Pre-mRNA 3'-end-processing factor FIP1 (Fip1l1), Rattus norvegicus

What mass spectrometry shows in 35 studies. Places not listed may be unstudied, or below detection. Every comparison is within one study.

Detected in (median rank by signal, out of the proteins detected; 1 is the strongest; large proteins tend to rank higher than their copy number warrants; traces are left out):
- heart primordium — no. 1300 of 7200 (1 study)
- primitive heart tube — no. 1400 of 7100 (1 study)
- R28 cells — no. 1300 of 4200 (1 study)
- INS-1E cells — no. 1700 of 6300 (2 studies, 1400 to 1900)
- thymus — no. 1300 of 3800 (1 study)
- atrial cardiomyocytes — no. 1500 of 4400 (1 study)
- spleen — no. 1300 of 2600 (1 study)
- RCS cells — no. 1500 of 3400 (1 study)
- INS-1 cells — no. 1900 of 5000 (1 study)
- astrocytes — no. 1700 of 3700 (1 study)
- testis — no. 1600 of 2900 (3 studies, 1100 to 1700)
- oligodendrocyte precursor cells — no. 1800 of 3400 (1 study)
- INS-1 832/13 cells — no. 1800 of 3200 (1 study)
- submandibular gland — no. 2200 of 4700 (1 study)
- lung — no. 2900 of 7600 (2 studies, 2500 to 3400)
- prostate — no. 2100 of 3900 (1 study)
- cardiomyocytes — no. 2500 of 4700 (2 studies, 2400 to 2600)
- PC12 cells — no. 2300 of 3700 (2 studies, 2000 to 2500)
- spermatids — no. 2400 of 4200 (1 study)
- spermatocytes — no. 2500 of 4300 (1 study)
- bone marrow mesenchymal stromal cells — no. 3400 of 7300 (1 study)
- cortical neurons — no. 2800 of 4700 (1 study)
- cerebellum molecular layer — no. 3000 of 5100 (1 study)
- NR8383 cells — no. 3300 of 6000 (1 study)
- frontal cortex — no. 3600 of 6700 (1 study)
- heart — no. 3500 of 6400 (3 studies, 1200 to 4500)
- cultured neuronal cells — no. 3600 of 6300 (1 study)
- neurointermediate lobe of pituitary — no. 4000 of 7400 (2 studies, 3600 to 4400)
- kidney tubules — no. 4100 of 5900 (1 study)
- glomerulus — no. 4300 of 6200 (1 study)

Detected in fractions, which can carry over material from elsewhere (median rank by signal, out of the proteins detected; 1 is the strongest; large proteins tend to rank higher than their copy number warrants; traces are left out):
- INS-1E cells, nucleus — no. 310 of 9300 (1 study)
- INS-1E cells, membranes — no. 1800 of 9300 (1 study)

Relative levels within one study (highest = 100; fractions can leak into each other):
- testis 100, lung 32, kidney 28
- fractions of INS-1E cells: nucleus 100, membranes 8, whole 8, cytoplasm 1

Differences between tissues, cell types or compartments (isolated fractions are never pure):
- Rattus norvegicus INS-1E cells; cytoplasm vs total lysate: 11x lower (n=3)
- Rattus norvegicus INS-1E cells; nucleus vs total lysate: 12x higher (n=3)
- Rattus norvegicus; testis vs liver, both fresh frozen: 4.7x higher (n=4)
- Rattus norvegicus; testis vs kidney: 3.7x higher (n=4)

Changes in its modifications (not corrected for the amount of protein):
- S438 phosphorylation (Q5U317): differentiated rat L6 myotubes; hyperosmotic stress vs untreated: 5.8x lower (n=3)